**NHP2 – H/ACA ribonucleoprotein complex subunit 2, Homo sapiens (entries 1 to 260 of 780)**

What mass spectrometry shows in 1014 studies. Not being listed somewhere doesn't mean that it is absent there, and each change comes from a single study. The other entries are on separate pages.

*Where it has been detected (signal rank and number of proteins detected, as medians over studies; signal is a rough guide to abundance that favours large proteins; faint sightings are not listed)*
  H4 cells  #420 of 5100 (1 study)
  IMR-90 cells  #540 of 7500 (1 study)
  mobilized peripheral blood CD34+ cells  #580 of 8300 (1 study)
  leukemic stem/progenitor cells  #580 of 7800 (1 study)
  mammary xenograft tumor (Homo sapiens with Mus musculus)  #820 of 8100 (1 study)
  OVSAHO cells  #650 of 5000 (1 study)
  SK-BR-3 cells  #630 of 4500 (2 studies, 480 to 770)
  AML blasts  #710 of 5800 (2 studies, 610 to 810)
  OV231 cells  #790 of 7200 (1 study)
  OPM-2 cells  #910 of 8100 (1 study)
  SK-N-BE(2)-C cells  #690 of 4700 (1 study)
  peripheral blood leukemia cells  #760 of 5600 (3 studies, 720 to 1100)
  peripheral blood AML blasts  #760 of 5500 (1 study)
  HSC-6 cells  #590 of 3200 (1 study)
  telencephalic organoids  #800 of 5900 (1 study)
  double-positive cells  #800 of 5800 (1 study)
  prostate cancer organoids  #880 of 7100 (1 study)
  BT40 cells  #730 of 4600 (1 study)
  KM12SM cells  #880 of 6700 (1 study)
  LP-1 cells  #970 of 8100 (1 study)
  H441 cells  #950 of 7600 (3 studies, 700 to 1000)
  neurons  #830 of 5800 (1 study)
  PEO1 cells  #870 of 6300 (1 study)
  prostate tumor orthograft (Homo sapiens with Mus musculus)  #600 of 3000 (1 study)
  lung endothelial cells  #1000 of 8500 (1 study)
  JHOC-5 cells  #930 of 6900 (2 studies, 530 to 1300)
  kidney endothelial cells  #1000 of 8500 (1 study)
  aortic endothelial cells  #1000 of 8600 (1 study)
  cardiac endothelial cells  #1000 of 8400 (1 study)
  endothelial colony forming cells  #1000 of 8300 (1 study)
  Merkel cell carcinoma xenograft tumor (Homo sapiens with Mus musculus)  #1200 of 11000 (1 study)
  CD34+ bone marrow cells  #740 of 4100 (1 study)
  SW620 cells  #940 of 6500 (5 studies, 660 to 2300)
  HMC3 cells  #1100 of 8100 (2 studies, 740 to 1400)
  HD-MB03 cells  #780 of 4300 (2 studies, 650 to 920)
  intrahepatic cholangiocarcinoma cell lines  #630 of 2700 (1 study)
  H460 cells  #850 of 4800 (2 studies, 480 to 1200)
  AML cells  #940 of 5800 (4 studies, 640 to 2700)
  brain endothelial cells  #1100 of 8500 (1 study)
  jejunal enteroids  #1000 of 6700 (1 study)
  liver endothelial cells  #1100 of 8400 (1 study)
  glioblastoma primary cells  #720 of 3200 (1 study)
  OVCAR-3 cells  #1100 of 7300 (3 studies, 850 to 1700)
  blood outgrowth endothelial cells  #1200 of 8300 (1 study)
  CD4+ T cells  #1100 of 7700 (3 studies, 420 to 1400)
  skin organoid epidermis  #1100 of 7100 (1 study)
  KYSE-270 cells  #1200 of 8300 (1 study)
  iPSC-derived cardiomyocytes  #1000 of 6100 (4 studies, 940 to 1300)
  embryonic stem cells  #1100 of 7200 (5 studies, 800 to 5400)
  ES-2 cells  #930 of 4800 (1 study)
  RPMI-8226 cells  #1100 of 6200 (2 studies, 740 to 1400)
  AMO-1 cells  #850 of 3900 (2 studies, 770 to 930)
  SK-MEL-239 cells  #930 of 4700 (1 study)
  HEK293 Flp-In cells  #1300 of 8400 (1 study)
  HEK293T cells (Homo sapiens with Human immunodeficiency virus 1)  #410 of 890 (1 study)
  IGROV1 cells  #1000 of 5200 (1 study)
  UM-UC-3 cells  #1000 of 5200 (1 study)
  KM12C cells  #1200 of 6800 (1 study)
  HAP1 cells  #1200 of 7000 (12 studies, middle half 1100 to 2300)
  PSN1 cells  #1400 of 8900 (1 study)
  NIH:OVCAR-3 cells  #1000 of 4900 (1 study)
  SK-MEL-147 cells  #1300 of 8000 (1 study)
  prostate cancer cells  #1300 of 8400 (2 studies, 1200 to 1500)
  Flp-In 293 cells  #1300 of 7700 (1 study)
  H1975 cells  #810 of 3000 (1 study)
  BLM cells  #1300 of 7700 (1 study)
  T-ALL cells  #1000 of 4800 (2 studies, 760 to 1300)
  NCI-H1975 cells  #1400 of 7900 (1 study)
  neural progenitor cells  #1300 of 7300 (3 studies, 660 to 2900)
  acute myeloid leukemia cells  #1000 of 4300 (1 study)
  HEL cells  #1100 of 5500 (1 study)
  IMR-32 cells  #880 of 3200 (1 study)
  KM12 cells  #1200 of 5500 (2 studies)
  gastric cancer cell lines  #1400 of 7500 (1 study)
  SW480 and SW620 cells  #960 of 3700 (1 study)
  iPSC-derived cardiomyocyte differentiation culture  #1000 of 4400 (1 study)
  CD34+ hematopoietic stem/progenitor cells  #1300 of 7000 (1 study)
  iPSC-derived endothelial cells  #1300 of 6700 (1 study)
  EBC-1 cells  #1100 of 5000 (2 studies, 700 to 1600)
  MD55A3 cells  #1400 of 7700 (1 study)
  H1299 cells  #1200 of 5900 (2 studies, 770 to 1700)
  BE(2)-C cells  #1200 of 5400 (2 studies, 870 to 1500)
  OV81.2 cells  #1400 of 7200 (1 study)
  SUP-T1 cells  #840 of 2700 (2 studies, 490 to 1200)
  SCC-25 cells  #930 of 3300 (1 study)
  A431 cells  #1500 of 7900 (3 studies, 1000 to 1600)
  K562 cells  #1300 of 6200 (19 studies, middle half 1000 to 2600)
  CaOV3 cells  #1200 of 5000 (1 study)
  SQ20B cells  #950 of 3200 (1 study)
  Jurkat cells  #1300 of 6200 (17 studies, middle half 1100 to 1700)
  HMy2.C1R cells  #1500 of 7700 (1 study)
  induced pluripotent stem cells  #1500 of 7700 (15 studies, middle half 1400 to 2700)
  SW1990 cells  #1400 of 7000 (1 study)
  HUVEC-CS cells  #1300 of 5900 (1 study)
  teratoma  #990 of 3400 (1 study)
  Huh7 xenograft tumor (Homo sapiens with Mus musculus)  #1100 of 4400 (1 study)
  HCT-15 cells  #1300 of 5900 (2 studies, 1200 to 1400)
  oral squamous cell carcinoma  #1200 of 4600 (1 study)
  medulloblastoma tumor  #1600 of 8300 (1 study)
  hematopoietic stem cells  #1000 of 3500 (1 study)
  peripheral blood leukocytes  #1100 of 4100 (1 study)
  SK-MEL-2 cells  #1400 of 6600 (1 study)
  jejunal mucosa  #1400 of 6400 (1 study)
  HT-29 cells  #1500 of 7500 (5 studies, 680 to 2200)
  MFM223 and MDA-MB-231 cells  #1400 of 6900 (1 study)
  CD8+ CAR-T cells  #1400 of 6400 (1 study)
  medulloblastoma  #1500 of 7700 (2 studies)
  lymphoma cell lines  #1700 of 9100 (1 study)
  imBMEP-A cells  #1000 of 3500 (1 study)
  jejunal enterocytes  #1400 of 6200 (1 study)
  SCaBER cells  #1300 of 5400 (1 study)
  T-REx-293 cells  #1500 of 7100 (2 studies, 1000 to 1900)
  chronic lymphocytic leukemia cells  #1100 of 3800 (3 studies, 820 to 1500)
  lung adenocarcinoma cells  #1500 of 7100 (2 studies, 650 to 2300)
  MM.1S cells  #1300 of 5600 (8 studies, middle half 1100 to 1800)
  lung tumor  #1400 of 6600 (3 studies, 1400 to 2300)
  blastocyst  #1400 of 5800 (1 study)
  A2780 cells  #1400 of 6100 (4 studies, 1000 to 1800)
  KG-1 cells  #1400 of 6000 (1 study)
  NCI-H292 cells  #1400 of 6000 (1 study)
  P12-ICHIKAWA cells  #1100 of 3300 (1 study)
  naive T cells  #1400 of 5400 (1 study)
  articular chondrocytes  #1600 of 7200 (1 study)
  KMS-34 cells  #1300 of 4700 (1 study)
  BeWo b30 cells  #1200 of 4000 (1 study)
  Huh7 cells  #1600 of 7200 (11 studies, middle half 1200 to 2100)
  JSQ-3 cells  #1100 of 3300 (1 study)
  MCF7-TR cells  #680 of 1300 (1 study)
  pancreas  #1400 of 5400 (4 studies, 1300 to 3200)
  Huh7 cells (Homo sapiens with Severe acute respiratory syndrome coronavirus 2)  #1500 of 5900 (2 studies, 1300 to 1700)
  vertebra  #1400 of 5700 (1 study)
  granulosa cells  #1300 of 4600 (3 studies, 970 to 1800)
  exocrine pancreas  #1500 of 5800 (2 studies, 1200 to 1700)
  SUM159PT cells  #1500 of 6400 (3 studies, 1500 to 2400)
  OMM2.5 cells  #1100 of 3400 (1 study)
  tonsil  #1400 of 5000 (1 study)
  cardiac organoids  #1400 of 5200 (2 studies, 81 to 2700)
  Kasumi-1 cells  #1300 of 4500 (3 studies, 940 to 2700)
  HPB-ALL cells  #1100 of 3200 (1 study)
  cultured breast cell line  #1600 of 6900 (1 study)
  trophectoderm-like cells  #1800 of 8600 (1 study)
  Ramos cells  #1300 of 4300 (4 studies, 770 to 2700)
  glioblastoma stem cells  #970 of 2500 (1 study)
  mesenchymal stem cells  #1600 of 6300 (3 studies, 1100 to 3300)
  ALL-SIL cells  #1100 of 3300 (1 study)
  THP-1 cells  #1500 of 5500 (14 studies, middle half 1200 to 1800)
  HEK293T cells (Homo sapiens with Human immunodeficiency virus 2)  #570 of 820 (1 study)
  endometrium  #1300 of 4000 (1 study)
  LS1034 cells  #1800 of 7900 (1 study)
  spleen  #1100 of 3200 (1 study)
  HEK293T cells  #1500 of 5400 (42 studies, middle half 1200 to 2100)
  OCI-AML2 cells  #1500 of 5200 (2 studies, 1200 to 1700)
  HL-60 cells  #1500 of 5500 (4 studies, 820 to 3600)
  HEK293 cells  #1600 of 6000 (42 studies, middle half 1300 to 2000)
  memory T cells  #1500 of 5500 (1 study)
  HUVEC  #1600 of 6500 (5 studies, 980 to 2900)
  HCA2 fibroblasts  #900 of 2000 (1 study)
  SU.86.86 cells  #1800 of 7900 (1 study)
  ME-1 cells  #1600 of 5800 (1 study)
  MIA PaCa-2 cells  #1500 of 5100 (11 studies, middle half 1200 to 1800)
  PLB-985 cells  #1600 of 5900 (1 study)
  MV4-11 cells  #1600 of 6300 (6 studies, 1100 to 2200)
  VL-17A cells  #1600 of 6100 (1 study)
  LN-18 cells  #980 of 2300 (1 study)
  SK-N-BE(2) cells  #1700 of 6600 (2 studies, 1400 to 1900)
  CCRF-CEM cells  #1200 of 3600 (1 study)
  colorectal adenoma  #1500 of 5200 (2 studies, 1100 to 1800)
  SW48 cells  #1200 of 3400 (1 study)
  Calu-3 cells (Homo sapiens with Severe acute respiratory syndrome coronavirus 2)  #1800 of 7400 (4 studies, 1400 to 4500)
  CD3+ T cells  #1200 of 3100 (1 study)
  NBL-S cells  #1300 of 3900 (1 study)
  SK-N-SH cells (Homo sapiens with Severe acute respiratory syndrome coronavirus 2)  #1400 of 4600 (1 study)
  SK-N-BE(2) cells (Homo sapiens with Human alphaherpesvirus 3)  #1600 of 5600 (1 study)
  CD4+CCR6+ T cells  #1500 of 5000 (1 study)
  HepAD38 cells  #1400 of 4400 (1 study)
  Panc-1 cells  #1700 of 6600 (5 studies, 1400 to 2600)
  HT-1080 cells  #1500 of 5000 (5 studies, 1200 to 2800)
  VCaP cells  #1700 of 6300 (2 studies, 1300 to 2000)
  293T cells (Homo sapiens with Severe acute respiratory syndrome coronavirus 2)  #1800 of 7600 (1 study)
  MEG-01 cells  #1800 of 7300 (2 studies, 1100 to 2500)
  B-ALL cells  #900 of 1800 (1 study)
  SW480 cells  #1700 of 6700 (8 studies, middle half 1200 to 2400)
  diffuse intrinsic pontine glioma cells  #1100 of 2600 (1 study)
  pancreatic ductal adenocarcinoma xenograft (Homo sapiens with Mus musculus)  #1100 of 2800 (1 study)
  KG-1a cells  #1600 of 6000 (1 study)
  LUHMES cells  #1500 of 4700 (2 studies, 1200 to 1800)
  OCI-AML3 cells  #1400 of 4300 (3 studies, 950 to 1800)
  HFF-1 cells  #1600 of 5400 (3 studies, 1600 to 3200)
  293T cells  #1600 of 5400 (2 studies, 1300 to 1800)
  22Rv1 cells  #1600 of 5100 (8 studies, middle half 1100 to 2000)
  QBI-293 cells  #1800 of 7000 (1 study)
  choroid plexus organoids  #1700 of 6300 (1 study)
  CuFi-5 cells  #1300 of 3700 (1 study)
  NCI-H2030 cells  #1600 of 5600 (2 studies)
  pancreatic cancer cells  #1700 of 6300 (3 studies, 1700 to 1800)
  liver metastasis  #1800 of 7000 (1 study)
  THP-1 macrophages (Homo sapiens with Vaccinia virus)  #1900 of 7200 (1 study)
  Calu-3 cells  #1900 of 7400 (2 studies, 1600 to 2200)
  pluripotent stem cells  #1700 of 5600 (1 study)
  monocytes  #1400 of 3900 (1 study)
  CD8+ T cells  #1200 of 2800 (2 studies, 1100 to 1200)
  OCI-AML5 cells  #1700 of 5900 (1 study)
  LS180 cells  #2300 of 11000 (1 study)
  1411H cells  #1000 of 2100 (1 study)
  KURAMOCHI cells  #1600 of 5100 (1 study)
  HepG2 cells  #1700 of 6000 (20 studies, middle half 1200 to 2200)
  iPSC-derived midbrain progenitor cells  #1800 of 6700 (1 study)
  KARPAS-45 cells  #1300 of 3400 (1 study)
  craniopharyngioma  #1400 of 3600 (1 study)
  NB4 cells  #1600 of 4900 (2 studies, 1500 to 1700)
  aortic smooth muscle cells  #1600 of 5300 (1 study)
  HBEC3-KT cells  #1500 of 4600 (1 study)
  iPSC-derived neurons  #1900 of 6900 (5 studies, 1400 to 4200)
  iPSC-derived cardiac cells  #1900 of 6800 (1 study)
  SNU-387 cells  #1800 of 6300 (2 studies, 1500 to 2100)
  LPS141 cells  #1900 of 6600 (1 study)
  RS4;11 cells  #1700 of 5800 (1 study)
  epithelial cells  #1200 of 2900 (1 study)
  alveolar type 2 epithelial cells  #1200 of 2600 (1 study)
  MOLT-16 cells  #1300 of 3400 (1 study)
  stratum corneum  #1400 of 3500 (1 study)
  pancreatic cancer cell lines  #1400 of 3500 (1 study)
  Ewing sarcoma xenograft tumors (Homo sapiens with Mus musculus)  #1700 of 5600 (1 study)
  A375 cells  #1800 of 5900 (14 studies, middle half 1000 to 2400)
  EOL-1 cells  #1800 of 5900 (1 study)
  LGG275 astrocytoma cells  #1700 of 5300 (1 study)
  T24 cells  #1800 of 5700 (3 studies, 1000 to 2800)
  H1688 cells  #1100 of 2200 (1 study)
  HMEC-1 cells  #1300 of 3300 (1 study)
  HepaRG cells  #1100 of 2200 (1 study)
  neural stem cells  #2100 of 8400 (2 studies, 1800 to 2500)
  bone marrow plasma cells  #1600 of 4900 (2 studies, 640 to 2600)
  NLF cells  #1400 of 3600 (1 study)
  MelJuSo cells  #1700 of 5000 (2 studies, 1200 to 2100)
  1321N1 cells  #2400 of 11000 (1 study)
  BJ-5ta cells  #1900 of 6400 (1 study)
  2102Ep cells  #1300 of 3200 (1 study)
  SIG-M5 cells  #1800 of 5800 (1 study)
  HCT116 cells  #1700 of 5400 (32 studies, middle half 1400 to 2100)
  UT-7 cells  #1800 of 5900 (1 study)
  Huh7 cells (Homo sapiens with Poliovirus)  #1000 of 1800 (1 study)
  SNU-C5 cells  #2100 of 8000 (1 study)
  MOLM-13 cells  #1800 of 5800 (3 studies, 180 to 1900)
  MCF-7 cells  #1600 of 4800 (28 studies, middle half 1300 to 2300)
  microglia  #2000 of 7200 (1 study)
  BEAS-2B cells  #1700 of 5100 (2 studies)
  SH-SY5Y cells  #2000 of 7100 (15 studies, middle half 1400 to 2400)
  SNU-C5 cells (Homo sapiens with Escherichia coli)  #2300 of 9100 (1 study)
  C-28/I2 cells  #1500 of 3800 (1 study)
  thymus  #1300 of 3100 (1 study)
  conventional CD4+ T cells  #1300 of 3000 (1 study)
  HGEK-16 gingival keratinocytes  #1300 of 3100 (1 study)
  Mono-Mac-6 cells  #1900 of 6000 (1 study)
  HSB-2 cells  #1400 of 3300 (1 study)
  HEL92.1.7 cells  #1900 of 5800 (1 study)
  ML-2 cells  #1800 of 5800 (1 study)
  pancreatic tumor  #2200 of 8200 (2 studies, 1600 to 2900)
  HaCaT cells  #1500 of 3900 (7 studies, 550 to 3000)
  U2OS cells  #2000 of 6500 (14 studies, middle half 1600 to 2800)
  SK-MEL-28 cells  #2000 of 7000 (2 studies, 1700 to 2400)